Robo4 (Roundabout homolog 4) in Mus musculus

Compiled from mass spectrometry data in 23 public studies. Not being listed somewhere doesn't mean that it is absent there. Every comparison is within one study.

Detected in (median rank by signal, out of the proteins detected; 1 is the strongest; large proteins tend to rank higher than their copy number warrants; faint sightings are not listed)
blood plasma | #520 of 1700 (2 studies, 310 to 740)
liver endothelial cells | #1700 of 4100 (1 study)
brain endothelial cells | #2200 of 5500 (1 study)
cerebral microvessels | #1500 of 2300 (1 study)
lung | #3700 of 7900 (5 studies, 3000 to 4600)
glomeruli | #4400 of 9700 (1 study)
forebrain | #3900 of 7600 (1 study)
epididymal white adipose tissue | #3500 of 5900 (2 studies, 1900 to 5000)
glomerulus | #3800 of 6300 (3 studies, 1400 to 5600)
subcutaneous adipose tissue | #4700 of 8700 (1 study)
visceral adipose tissue | #4800 of 8700 (1 study)
liver sinusoidal endothelial cells | #4200 of 6500 (1 study)
adipose tissue | #4400 of 6500 (1 study)
brown adipose tissue | #4900 of 7900 (1 study)

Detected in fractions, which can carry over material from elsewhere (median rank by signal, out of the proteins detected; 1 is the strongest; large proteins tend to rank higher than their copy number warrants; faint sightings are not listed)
brain endothelial cells, extracellular vesicles | #690 of 4900 (1 study)

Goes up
cerulein-induced acute pancreatitis vs sham, in pancreas of mice: 1.6-fold (n=6)

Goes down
medium from Atg7 knockout adipocytes vs medium from wild type adipocytes, both on high-fat diet, in medium conditioned for 24 h by gonadal white adipose tissue adipocytes from high-fat-diet-fed mice: 4.1-fold (n=4)

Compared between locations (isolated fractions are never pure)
isolated brain endothelial cells vs full brain tissue, in Mus musculus: 5.7-fold higher (n=4)